Title: Rattus norvegicus Lrrc40 Leucine rich repeat containing 40 [G3V7I7]

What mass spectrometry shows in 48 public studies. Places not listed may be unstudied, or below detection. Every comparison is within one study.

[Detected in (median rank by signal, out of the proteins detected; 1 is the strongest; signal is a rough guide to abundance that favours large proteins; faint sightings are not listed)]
• primitive heart tube [#800 of 7100 (1 study)]
• heart primordium [#860 of 7200 (1 study)]
• INS-1 cells [#1100 of 5000 (1 study)]
• spermatocytes [#1200 of 4300 (1 study)]
• frontal cortex [#1500 of 6700 (1 study)]
• astrocytes [#1100 of 3700 (1 study)]
• cardiac fibroblasts [#990 of 2800 (1 study)]
• spermatids [#1300 of 4200 (1 study)]
• cortical neurons [#1400 of 4700 (1 study)]
• RCS cells [#1200 of 3400 (1 study)]
• R28 cells [#1400 of 4200 (1 study)]
• medial prefrontal cortex [#1600 of 4500 (1 study)]
• spinal cord [#2100 of 6700 (2 studies, 140 to 4000)]
• INS-1E cells [#2600 of 10000 (1 study)]
• PC12 cells [#1600 of 3700 (2 studies, 1500 to 1700)]
• cardiomyocytes [#1700 of 4200 (2 studies, 1000 to 2500)]
• testis [#1800 of 4400 (2 studies, 1400 to 2200)]
• neurointermediate lobe of pituitary [#2500 of 7400 (2 studies, 1700 to 3200)]
• cerebellar white matter [#2000 of 4900 (1 study)]
• Sertoli cells [#2000 of 4400 (1 study)]
• liver [#2000 of 3900 (6 studies, 1500 to 2100)]
• hippocampus [#2400 of 5600 (5 studies, 1700 to 3800)]
• thymus [#2000 of 3800 (1 study)]
• ovary [#1600 of 2400 (1 study)]
• trigeminal ganglion [#2400 of 4800 (1 study)]
• brain [#2200 of 3900 (3 studies, 1600 to 3300)]
• cerebellum molecular layer [#2500 of 5100 (1 study)]
• heart [#2900 of 6400 (3 studies, 1900 to 3300)]
• nucleus accumbens [#2800 of 5900 (2 studies, 1700 to 3800)]
• cultured neuronal cells [#2800 of 6300 (1 study)]
• kidney [#3400 of 7300 (3 studies, 3100 to 3600)]
• lung [#3500 of 7600 (2 studies)]
• medial amygdala [#3000 of 4500 (1 study)]
• left atrium [#3600 of 5600 (1 study)]
• right atrium [#3900 of 5700 (1 study)]
• kidney tubules [#4100 of 5900 (1 study)]
• NR8383 cells [#4200 of 6000 (1 study)]
• bone marrow mesenchymal stromal cells [#4700 of 7300 (1 study)]

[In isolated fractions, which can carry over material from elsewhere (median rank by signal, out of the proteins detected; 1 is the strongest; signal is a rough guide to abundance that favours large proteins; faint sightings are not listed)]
• INS-1E cells, cytoplasm [#1300 of 6800 (1 study)]
• frontal cortex, synaptosomes [#1700 of 6700 (1 study)]

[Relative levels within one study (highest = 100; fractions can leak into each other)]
• testis 100, kidney 56, lung 44
• tumor cell spheroids 100, angiotumoroids 42, microvascular fragment spheroids 38
• fractions of INS-1E cells: cytoplasm 100, whole 31, nucleus 5, membranes 3

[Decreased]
• angiotumoroid (tumor cells plus microvascular fragments) vs tumor cell spheroid [angiotumoroids of primary rat breast tumor cells co-cultured with adipose-derived microvascular fragments in low-attachment culture vs spheroids of primary rat breast tumor cells grown in low-attachment culture]: 2.2x (n=4)

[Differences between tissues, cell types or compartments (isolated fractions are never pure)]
• cytoplasm vs total lysate [Rattus norvegicus INS-1E cells]: 2.3x higher (n=3)
• membrane fraction vs total lysate [Rattus norvegicus INS-1E cells]: 12x lower (n=3)
• nucleus vs total lysate [Rattus norvegicus INS-1E cells]: 6.2x lower (n=3)
• testis vs kidney [Rattus norvegicus]: 1.8x higher (n=4)

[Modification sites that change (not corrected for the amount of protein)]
• S37 phosphorylation (G3V7I7): DNP vs untreated [differentiated rat L6 myotubes]: 2.2x higher (n=4)
• S37 phosphorylation (G3V7I7): aripiprazole vs untreated [differentiated rat L6 myotubes]: 2.4x higher (n=4)
• S37 phosphorylation (G3V7I7): hyperosmotic stress vs untreated [differentiated rat L6 myotubes]: 1.8x higher (n=3)
• S38 phosphorylation (G3V7I7): hyperosmotic stress vs untreated [differentiated rat L6 myotubes]: 2x higher (n=3)